ZEAMMB73_Zm00001d038792, Phosphotransferase in Zea mays

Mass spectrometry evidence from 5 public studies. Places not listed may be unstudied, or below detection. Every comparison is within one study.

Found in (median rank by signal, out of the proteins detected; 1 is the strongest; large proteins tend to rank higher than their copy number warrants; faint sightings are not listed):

root (Zea mays with Herbaspirillum seropedicae)	rank 400 of 1000 (1 study)
root	rank 510 of 1600 (4 studies, 290 to 3600)
leaf	rank 790 of 1500 (1 study)

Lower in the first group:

Herbaspirillum seropedicae HRC54 inoculation vs uninoculated — roots of maize seedlings (var. Dekalb 7815) grown in CaCl2 solution — 1.9x (n=3)